# MXAN_5973 (Uncharacterized protein), Myxococcus xanthus

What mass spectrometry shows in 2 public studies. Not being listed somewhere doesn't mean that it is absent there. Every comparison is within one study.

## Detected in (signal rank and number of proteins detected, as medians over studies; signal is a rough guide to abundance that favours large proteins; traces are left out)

* cultured cells | #2300 of 4500 (2 studies, 1700 to 3000)

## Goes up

* ddiA deletion vs wild type — exponentially growing suspension cultures of Myxococcus xanthus DK1622 in CTT medium — 2.7× (n=4)
* ddiA deletion vs wild type, both treated with mitomycin C for 5 h — exponentially growing suspension cultures of Myxococcus xanthus DK1622 in CTT medium — 3.6× (n=4)

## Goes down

* mitomycin C (5 h) vs untreated — exponentially growing suspension cultures of Myxococcus xanthus DK1622 in CTT medium — 3.9× (n=4)